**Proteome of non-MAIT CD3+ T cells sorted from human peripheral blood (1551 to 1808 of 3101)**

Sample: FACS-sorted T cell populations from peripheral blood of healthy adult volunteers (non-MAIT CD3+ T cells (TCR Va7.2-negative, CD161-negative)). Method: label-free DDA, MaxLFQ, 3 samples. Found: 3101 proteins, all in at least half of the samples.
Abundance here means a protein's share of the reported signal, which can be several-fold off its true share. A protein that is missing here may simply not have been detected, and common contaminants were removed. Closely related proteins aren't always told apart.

Serine/arginine repetitive matrix protein 1 (SRRM1) [Q8IYB3] | 51 ppm
Engulfment and cell motility protein 2 (ELMO2) [Q96JJ3] | 51 ppm
Signal peptidase complex catalytic subunit SEC11A (SEC11A) [P67812] | 51 ppm
T-cell antigen CD7 (CD7) [P09564] | 50 ppm
Glycylpeptide N-tetradecanoyltransferase 2 (NMT2) [O60551] | 50 ppm
Exosome complex component 10 (EXOSC10) [Q01780] | 50 ppm
TRAF2 and NCK-interacting protein kinase (TNIK) [Q9UKE5] | 50 ppm
pre-rRNA 2'-O-ribose RNA methyltransferase FTSJ3 (FTSJ3) [Q8IY81] | 50 ppm
Protein dpy-30 homolog (DPY30) [Q9C005] | 50 ppm
DENN domain-containing protein 2D (DENND2D) [Q9H6A0] | 50 ppm
Beta-catenin-like protein 1 (CTNNBL1) [Q8WYA6] | 50 ppm
NADH dehydrogenase [ubiquinone] iron-sulfur protein 6, mitochondrial (NDUFS6) [O75380] | 50 ppm
Cleavage stimulation factor subunit 1 (CSTF1) [Q05048] | 50 ppm
ATP synthase F(0) complex subunit e, mitochondrial (ATP5ME) [P56385] | 50 ppm, found in 2 of 3
Probable ATP-dependent RNA helicase DDX60 (DDX60) [Q8IY21] | 50 ppm
Ras-related protein Rab-10 (RAB10) [P61026] | 50 ppm
Mitochondrial import receptor subunit TOM22 homolog (TOMM22) [Q9NS69] | 50 ppm
Inositol polyphosphate-4-phosphatase type I A (INPP4A) [Q96PE3] | 49 ppm
Cytotoxic granule associated RNA binding protein TIA1 (TIA1) [P31483] | 49 ppm
Nuclear receptor coactivator 5 (NCOA5) [Q9HCD5] | 49 ppm
Haloacid dehalogenase-like hydrolase domain-containing protein 3 (HDHD3) [Q9BSH5] | 49 ppm
Membrane-associated progesterone receptor component 2 (PGRMC2) [O15173] | 49 ppm
AP-1 complex subunit gamma-1 (AP1G1) [O43747] | 49 ppm
Chromosome alignment-maintaining phosphoprotein 1 (CHAMP1) [Q96JM3] | 49 ppm
3-hydroxyisobutyryl-CoA hydrolase, mitochondrial (HIBCH) [Q6NVY1] | 49 ppm
Cancer-related nucleoside-triphosphatase (NTPCR) [Q9BSD7] | 49 ppm
mRNA turnover protein 4 homolog (MRTO4) [Q9UKD2] | 49 ppm
Exportin-7 (XPO7) [Q9UIA9] | 49 ppm
DENN domain-containing protein 4C (DENND4C) [Q5VZ89] | 48 ppm
Cleavage and polyadenylation specificity factor subunit 7 (CPSF7) [Q8N684] | 48 ppm
NEDD8-activating enzyme E1 catalytic subunit (UBA3) [Q8TBC4] | 48 ppm
Myeloid-derived growth factor (MYDGF) [Q969H8] | 48 ppm
MYG1 exonuclease (MYG1) [Q9HB07] | 48 ppm
H/ACA ribonucleoprotein complex subunit 1 (GAR1) [Q9NY12] | 48 ppm
Glycogenin-1 (GYG1) [P46976] | 48 ppm
Receptor expression-enhancing protein 5 (REEP5) [Q00765] | 48 ppm
Methyl-CpG-binding domain protein 2 (MBD2) [Q9UBB5] | 48 ppm
Tubulin alpha-1A chain (TUBA1A/TUBA3E) [Q71U36] | 48 ppm
Histone deacetylase complex subunit SAP18 (SAP18) [O00422] | 48 ppm
Ribosomal RNA small subunit methyltransferase NEP1 (EMG1) [Q92979] | 48 ppm
Telomerase RNA component interacting RNase (TRIR) [Q9BQ61] | 48 ppm
Nuclear autoantigen Sp-100 (SP100) [P23497] | 48 ppm
GA-binding protein alpha chain (GABPA) [Q06546] | 48 ppm
Protein kinase C alpha type (PRKCA) [P17252] | 48 ppm
Tricarboxylate transport protein, mitochondrial (SLC25A1) [P53007] | 48 ppm
Tyrosine-protein phosphatase non-receptor type 7 (PTPN7) [P35236] | 48 ppm
Large proline-rich protein BAG6 (BAG6) [P46379] | 48 ppm
COP9 signalosome complex subunit 7b (COPS7B) [Q9H9Q2] | 47 ppm
Calcium-regulated heat-stable protein 1 (CARHSP1) [Q9Y2V2] | 47 ppm
Small ubiquitin-related modifier 1 (SUMO1) [P63165] | 47 ppm
Rho GTPase-activating protein 9 (ARHGAP9) [Q9BRR9] | 47 ppm
Aspartate--tRNA ligase, mitochondrial (DARS2) [Q6PI48] | 47 ppm
Clathrin interactor 1 (CLINT1) [Q14677] | 47 ppm
Mitochondrial import inner membrane translocase subunit Tim13 (TIMM13) [Q9Y5L4] | 47 ppm
Target of Myb1 membrane trafficking protein (TOM1) [O60784] | 47 ppm
Protein LSM14 homolog A (LSM14A) [Q8ND56] | 47 ppm
Calcium homeostasis endoplasmic reticulum protein (CHERP) [Q8IWX8] | 47 ppm
Protein transport protein Sec23B (SEC23B) [Q15437] | 47 ppm
Serine/arginine-rich splicing factor 11 (SRSF11) [Q05519] | 47 ppm
Protein RRP5 homolog (PDCD11) [Q14690] | 47 ppm
Serine/arginine-rich splicing factor 10 (SRSF10) [O75494] | 47 ppm
Rabankyrin-5 (ANKFY1) [Q9P2R3] | 47 ppm
Golgi-specific brefeldin A-resistance guanine nucleotide exchange factor 1 (GBF1) [Q92538] | 47 ppm
Peroxisomal multifunctional enzyme type 2 (HSD17B4) [P51659] | 47 ppm
Translocon-associated protein subunit alpha (SSR1) [P43307] | 47 ppm
Acyl-coenzyme A thioesterase 1 (ACOT1/ACOT2) [Q86TX2] | 47 ppm
Retinoblastoma-binding protein 5 (RBBP5) [Q15291] | 47 ppm
Sp110 nuclear body protein (SP110) [Q9HB58] | 46 ppm
SWI/SNF-related matrix-associated actin-dependent regulator of chromatin subfamily D member 2 (SMARCD2) [Q92925] | 46 ppm
BH3-interacting domain death agonist (BID) [P55957] | 46 ppm
Nuclear pore complex protein Nup160 (NUP160) [Q12769] | 46 ppm
Endoplasmic reticulum-Golgi intermediate compartment protein 1 (ERGIC1) [Q969X5] | 46 ppm
AP-1 complex subunit beta-1 (AP1B1) [Q10567] | 46 ppm
Gasdermin-D (GSDMD) [P57764] | 46 ppm
Protein transport protein Sec61 subunit alpha isoform 1 (SEC61A1) [P61619] | 46 ppm
NADH dehydrogenase [ubiquinone] 1 beta subcomplex subunit 10 (NDUFB10) [O96000] | 46 ppm
Plasminogen receptor (KT) (PLGRKT) [Q9HBL7] | 46 ppm
SLC35A4 upstream open reading frame protein (SLC35A4) [L0R6Q1] | 46 ppm
Fatty acid synthase (FASN) [P49327] | 46 ppm
D-glutamate cyclase, mitochondrial (DGLUCY) [Q7Z3D6] | 46 ppm
GTPase NRas (NRAS) [P01111] | 46 ppm
Nucleolar protein 6 (NOL6) [Q9H6R4] | 45 ppm
Integrin alpha-M (ITGAM) [P11215] | 45 ppm
Ras suppressor protein 1 (RSU1) [Q15404] | 45 ppm
Cysteine-rich protein 2 (CRIP2) [P52943] | 45 ppm
Capping protein, Arp2/3 and myosin-I linker protein 2 (CARMIL2) [Q6F5E8] | 45 ppm
DnaJ homolog subfamily C member 13 (DNAJC13) [O75165] | 45 ppm
Ubiquitin-like modifier-activating enzyme 7 (UBA7) [P41226] | 45 ppm
Thimet oligopeptidase (THOP1) [P52888] | 45 ppm
Syntaxin-binding protein 2 (STXBP2) [Q15833] | 45 ppm
Succinate-semialdehyde dehydrogenase, mitochondrial (ALDH5A1) [P51649] | 45 ppm
Thymidine phosphorylase (TYMP) [P19971] | 45 ppm
Cleavage stimulation factor subunit 2 tau variant (CSTF2T) [Q9H0L4] | 45 ppm
Nicotinamide phosphoribosyltransferase (NAMPT) [P43490] | 45 ppm
Ribose-phosphate pyrophosphokinase 2 (PRPS2) [P11908] | 45 ppm
Density-regulated protein (DENR) [O43583] | 45 ppm
Serine/threonine-protein kinase TAO3 (TAOK3) [Q9H2K8] | 44 ppm
Scaffold attachment factor B2 (SAFB2) [Q14151] | 44 ppm
Putative heat shock protein HSP 90-beta 2 (HSP90AB2P) [Q58FF8] | 44 ppm
Stomatin (STOM) [P27105] | 44 ppm
Beta-hexosaminidase subunit alpha (HEXA) [P06865] | 44 ppm
Short/branched chain specific acyl-CoA dehydrogenase, mitochondrial (ACADSB) [P45954] | 44 ppm
ADP-ribosylation factor GTPase-activating protein 2 (ARFGAP2) [Q8N6H7] | 44 ppm
Isochorismatase domain-containing protein 2 (ISOC2) [Q96AB3] | 44 ppm
Platelet-activating factor acetylhydrolase IB subunit alpha1 (PAFAH1B3) [Q15102] | 44 ppm
Mitochondrial import inner membrane translocase subunit Tim9 (TIMM9) [Q9Y5J7] | 44 ppm
Serine/threonine-protein phosphatase 5 (PPP5C) [P53041] | 44 ppm
cAMP-dependent protein kinase catalytic subunit alpha (PRKACA) [P17612] | 44 ppm
Glutathione S-transferase LANCL1 (LANCL1) [O43813] | 44 ppm
DNA-directed RNA polymerase II subunit RPB3 (POLR2C) [P19387] | 44 ppm
Bleomycin hydrolase (BLMH) [Q13867] | 44 ppm
Protein max (MAX) [P61244] | 44 ppm
RUN and FYVE domain-containing protein 1 (RUFY1) [Q96T51] | 44 ppm
Elongation factor Ts, mitochondrial (TSFM) [P43897] | 44 ppm
ATP synthase F(0) complex subunit k, mitochondrial (ATP5MK) [Q96IX5] | 43 ppm
Casein kinase II subunit beta (CSNK2B) [P67870] | 43 ppm
Signal recognition particle receptor subunit beta (SRPRB) [Q9Y5M8] | 43 ppm
BRISC complex subunit Abraxas 2 (ABRAXAS2) [Q15018] | 43 ppm
MICOS complex subunit MIC27 (APOOL) [Q6UXV4] | 43 ppm
Sorting and assembly machinery component 50 homolog (SAMM50) [Q9Y512] | 43 ppm
Splicing factor 45 (RBM17) [Q96I25] | 43 ppm
GMP reductase 2 (GMPR2) [Q9P2T1] | 43 ppm
Protein TFG (TFG) [Q92734] | 43 ppm
c-Myc-binding protein (MYCBP) [Q99417] | 42 ppm
Diablo IAP-binding mitochondrial protein (DIABLO) [Q9NR28] | 42 ppm
Transcription factor p65 (RELA) [Q04206] | 42 ppm
HLA class I histocompatibility antigen, alpha chain E (HLA-E) [P13747] | 42 ppm
AMP deaminase 2 (AMPD2) [Q01433] | 42 ppm
Glutamate--cysteine ligase catalytic subunit (GCLC) [P48506] | 42 ppm
NPC intracellular cholesterol transporter 2 (NPC2) [P61916] | 42 ppm
Regulation of nuclear pre-mRNA domain-containing protein 2 (RPRD2) [Q5VT52] | 42 ppm
Cysteine and glycine-rich protein 1 (CSRP1) [P21291] | 42 ppm
Syntenin-1 (SDCBP) [O00560] | 42 ppm
Caprin-1 (CAPRIN1) [Q14444] | 42 ppm
Cell growth-regulating nucleolar protein (LYAR) [Q9NX58] | 42 ppm
Cleavage and polyadenylation specificity factor subunit 3 (CPSF3) [Q9UKF6] | 42 ppm
MAP7 domain-containing protein 1 (MAP7D1) [Q3KQU3] | 41 ppm
U3 small nucleolar RNA-associated protein 14 homolog A (UTP14A) [Q9BVJ6] | 41 ppm
Pseudouridylate synthase 1 homolog (PUS1) [Q9Y606] | 41 ppm
Protein KRI1 homolog (KRI1) [Q8N9T8] | 41 ppm
Ras-related protein Rab-21 (RAB21) [Q9UL25] | 41 ppm
DNA-directed RNA polymerases I, II, and III subunit RPABC1 (POLR2E) [P19388] | 41 ppm
Cleavage stimulation factor subunit 3 (CSTF3) [Q12996] | 41 ppm
Serine/threonine-protein phosphatase PP1-gamma catalytic subunit (PPP1CC) [P36873] | 41 ppm
Dolichol-phosphate mannosyltransferase subunit 1 (DPM1) [O60762] | 41 ppm
FAS-associated death domain protein (FADD) [Q13158] | 41 ppm
GTP cyclohydrolase 1 feedback regulatory protein (GCHFR) [P30047] | 41 ppm
Interferon-inducible double-stranded RNA-dependent protein kinase activator A (PRKRA) [O75569] | 41 ppm
Protein LZIC (LZIC) [Q8WZA0] | 41 ppm
T-cell surface glycoprotein CD8 beta chain (CD8B/CD8B2) [P10966] | 41 ppm
5'(3')-deoxyribonucleotidase, cytosolic type (NT5C) [Q8TCD5] | 41 ppm
Acyl-protein thioesterase 1 (LYPLA1) [O75608] | 41 ppm
NADH dehydrogenase [ubiquinone] 1 alpha subcomplex subunit 7 (NDUFA7) [O95182] | 41 ppm
Arf-GAP with coiled-coil, ANK repeat and PH domain-containing protein 2 (ACAP2) [Q15057] | 41 ppm
MICOS complex subunit MIC13 (MICOS13) [Q5XKP0] | 41 ppm
Erbin (ERBIN) [Q96RT1] | 41 ppm
17S U2 SnRNP complex component HTATSF1 (HTATSF1) [O43719] | 41 ppm
Aminoacyl tRNA synthase complex-interacting multifunctional protein 2 (AIMP2) [Q13155] | 41 ppm
RNA-binding protein 4 (RBM4/RBM4B) [Q9BWF3] | 40 ppm
EKC/KEOPS complex subunit GON7 (GON7) [Q9BXV9] | 40 ppm
CWF19-like protein 1 (CWF19L1) [Q69YN2] | 40 ppm
Oxaloacetate tautomerase FAHD1, mitochondrial (FAHD1) [Q6P587] | 40 ppm
Beta-arrestin-1 (ARRB1) [P49407] | 40 ppm
Peptidyl-prolyl cis-trans isomerase NIMA-interacting 4 (PIN4) [Q9Y237] | 40 ppm
Signal recognition particle receptor subunit alpha (SRPRA) [P08240] | 40 ppm
Enoyl-CoA delta isomerase 1, mitochondrial (ECI1) [P42126] | 40 ppm
Methylcrotonoyl-CoA carboxylase beta chain, mitochondrial (MCCC2) [Q9HCC0] | 40 ppm
Synaptosomal-associated protein 23 (SNAP23) [O00161] | 40 ppm
Casein kinase II subunit alpha' (CSNK2A2) [P19784] | 40 ppm
Sterile alpha motif domain-containing protein 9 (SAMD9) [Q5K651] | 40 ppm
Protein SGT1 homolog (SUGT1) [Q9Y2Z0] | 40 ppm
5'-deoxynucleotidase HDDC2 (HDDC2) [Q7Z4H3] | 40 ppm
Nucleoporin NUP35 (NUP35) [Q8NFH5] | 40 ppm
Mannose-1-phosphate guanylyltransferase catalytic subunit beta (GMPPB) [Q9Y5P6] | 40 ppm
Ferritin light chain (FTL) [P02792] | 40 ppm
Zinc finger protein Aiolos (IKZF3) [Q9UKT9] | 40 ppm
Guanylate kinase (GUK1) [Q16774] | 40 ppm
Mediator of DNA damage checkpoint protein 1 (MDC1) [Q14676] | 39 ppm
Negative elongation factor A (NELFA) [Q9H3P2] | 39 ppm
NF-kappa-B essential modulator (IKBKG) [Q9Y6K9] | 39 ppm
Cold shock domain-containing protein E1 (CSDE1) [O75534] | 39 ppm
Mesencephalic astrocyte-derived neurotrophic factor (MANF) [P55145] | 39 ppm
N(4)-(beta-N-acetylglucosaminyl)-L-asparaginase (AGA) [P20933] | 39 ppm
MOB kinase activator 3A (MOB3A) [Q96BX8] | 39 ppm
Dolichyl-diphosphooligosaccharide--protein glycosyltransferase subunit STT3A (STT3A) [P46977] | 39 ppm
Ras-related protein Rab-1A (RAB1A) [P62820] | 39 ppm
Lysophosphatidylcholine acyltransferase 1 (LPCAT1) [Q8NF37] | 39 ppm
Isocitrate dehydrogenase [NADP] cytoplasmic (IDH1) [O75874] | 39 ppm
Protein NDRG3 (NDRG3) [Q9UGV2] | 39 ppm
Nuclear pore complex protein Nup88 (NUP88) [Q99567] | 39 ppm
Cathepsin S (CTSS) [P25774] | 39 ppm
Translation initiation factor eIF2B subunit alpha (EIF2B1) [Q14232] | 39 ppm
TIP41-like protein (TIPRL) [O75663] | 39 ppm
Ataxin-2-like protein (ATXN2L) [Q8WWM7] | 39 ppm
Charged multivesicular body protein 2a (CHMP2A) [O43633] | 39 ppm
Lysine-specific demethylase 3B (KDM3B) [Q7LBC6] | 39 ppm
Beta-arrestin-2 (ARRB2) [P32121] | 39 ppm
Pyridoxine-5'-phosphate oxidase (PNPO) [Q9NVS9] | 39 ppm
Signal peptidase complex subunit 2 (SPCS2) [Q15005] | 38 ppm
D-beta-hydroxybutyrate dehydrogenase, mitochondrial (BDH1) [Q02338] | 38 ppm
Golgi reassembly-stacking protein 2 (GORASP2) [Q9H8Y8] | 38 ppm
Vacuolar protein sorting-associated protein 16 homolog (VPS16) [Q9H269] | 38 ppm
[F-actin]-monooxygenase MICAL1 (MICAL1) [Q8TDZ2] | 38 ppm
Endothelial differentiation-related factor 1 (EDF1) [O60869] | 38 ppm
Ribonuclease H2 subunit C (RNASEH2C) [Q8TDP1] | 38 ppm
Cleavage and polyadenylation specificity factor subunit 2 (CPSF2) [Q9P2I0] | 38 ppm
Lck-interacting transmembrane adapter 1 (LIME1) [Q9H400] | 38 ppm
Coiled-coil domain-containing protein 88B (CCDC88B) [A6NC98] | 38 ppm
DNA repair protein complementing XP-C cells (XPC) [Q01831] | 38 ppm
Protein O-GlcNAcase (OGA) [O60502] | 38 ppm
Pleckstrin homology domain-containing family O member 2 (PLEKHO2) [Q8TD55] | 38 ppm
Ubiquitin carboxyl-terminal hydrolase isozyme L3 (UCHL3) [P15374] | 38 ppm
THO complex subunit 6 (THOC6) [Q86W42] | 38 ppm
Methylmalonyl-CoA mutase, mitochondrial (MMUT) [P22033] | 38 ppm
WD repeat-containing protein 81 (WDR81) [Q562E7] | 38 ppm
Protein unc-45 homolog A (UNC45A) [Q9H3U1] | 38 ppm
Tyrosine-protein kinase JAK1 (JAK1) [P23458] | 38 ppm
U6 snRNA-associated Sm-like protein LSm5 (LSM5) [Q9Y4Y9] | 38 ppm
Inactive C-alpha-formylglycine-generating enzyme 2 (SUMF2) [Q8NBJ7] | 38 ppm
Amidophosphoribosyltransferase (PPAT) [Q06203] | 38 ppm
Ribosomal RNA processing protein 1 homolog B (RRP1B) [Q14684] | 38 ppm
G-protein-signaling modulator 3 (GPSM3) [Q9Y4H4] | 38 ppm
COP9 signalosome complex subunit 5 (COPS5) [Q92905] | 38 ppm
Alpha-ketoglutarate-dependent dioxygenase FTO (FTO) [Q9C0B1] | 38 ppm
Cilia- and flagella-associated protein 20 (CFAP20) [Q9Y6A4] | 37 ppm
Thioredoxin domain-containing protein 17 (TXNDC17) [Q9BRA2] | 37 ppm
Zinc finger CCCH domain-containing protein 15 (ZC3H15) [Q8WU90] | 37 ppm
Nucleolysin TIAR (TIAL1) [Q01085] | 37 ppm
Spliceosome-associated protein CWC15 homolog (CWC15) [Q9P013] | 37 ppm
Nucleoporin p54 (NUP54) [Q7Z3B4] | 37 ppm
THO complex subunit 1 (THOC1) [Q96FV9] | 37 ppm
Jupiter microtubule associated homolog 2 (JPT2) [Q9H910] | 37 ppm
Fibronectin (FN1) [P02751] | 37 ppm
Centrosome-associated protein CEP250 (CEP250) [Q9BV73] | 37 ppm
Very-long-chain (3R)-3-hydroxyacyl-CoA dehydratase 3 (HACD3) [Q9P035] | 37 ppm
Ubiquitin-like modifier-activating enzyme 5 (UBA5) [Q9GZZ9] | 37 ppm
Transmembrane emp24 domain-containing protein 2 (TMED2) [Q15363] | 37 ppm
Guanine nucleotide-binding protein-like 3 (GNL3) [Q9BVP2] | 37 ppm
Superkiller complex protein 2 (SKIC2) [Q15477] | 37 ppm
ATP-dependent RNA helicase DDX54 (DDX54) [Q8TDD1] | 37 ppm
Mitochondrial import inner membrane translocase subunit TIM50 (TIMM50) [Q3ZCQ8] | 37 ppm
Tumor protein D52 (TPD52) [P55327] | 37 ppm
Guanine nucleotide-binding protein G(s) subunit alpha isoforms short (GNAS) [P63092] | 37 ppm
Protein arginine N-methyltransferase 5 (PRMT5) [O14744] | 36 ppm
RNA-binding protein 10 (RBM10) [P98175] | 36 ppm
Citramalyl-CoA lyase, mitochondrial (CLYBL) [Q8N0X4] | 36 ppm
Interferon-induced, double-stranded RNA-activated protein kinase (EIF2AK2) [P19525] | 36 ppm
COMM domain-containing protein 2 (COMMD2) [Q86X83] | 36 ppm
Signaling threshold-regulating transmembrane adapter 1 (SIT1) [Q9Y3P8] | 36 ppm
DnaJ homolog subfamily A member 1 (DNAJA1) [P31689] | 36 ppm
Transcription elongation factor SPT6 (SUPT6H) [Q7KZ85] | 36 ppm
Splicing factor 3B subunit 6 (SF3B6) [Q9Y3B4] | 36 ppm
Arylsulfatase A (ARSA) [P15289] | 36 ppm
Integrin beta-1 (ITGB1) [P05556] | 36 ppm
Forkhead box protein K1 (FOXK1) [P85037] | 36 ppm
Protein phosphatase 1B (PPM1B) [O75688] | 36 ppm
T-cell surface glycoprotein CD3 delta chain (CD3D) [P04234] | 36 ppm
Deaminated glutathione amidase (NIT1) [Q86X76] | 36 ppm